Title: Rattus norvegicus Transient receptor potential cation channel subfamily M member 3 (Trpm3)

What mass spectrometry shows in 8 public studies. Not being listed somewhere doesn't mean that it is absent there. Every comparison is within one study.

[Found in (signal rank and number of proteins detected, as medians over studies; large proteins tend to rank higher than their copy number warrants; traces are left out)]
- cerebellum molecular layer | rank 1800 of 5100 (1 study)
- spinal cord | rank 2400 of 6700 (2 studies, 2200 to 2600)
- cerebellar white matter | rank 2400 of 4900 (1 study)
- frontal cortex | rank 3700 of 6700 (1 study)
- trigeminal ganglion | rank 3300 of 4800 (1 study)
- neurointermediate lobe of pituitary | rank 4300 of 7300 (2 studies, 4100 to 4600)

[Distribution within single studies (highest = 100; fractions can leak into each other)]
- fractions of INS-1E cells: nucleus 100, membranes 30, whole 17

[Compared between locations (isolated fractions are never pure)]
- Rattus norvegicus INS-1E cells; nucleus vs total lysate: 5.4× higher (n=3)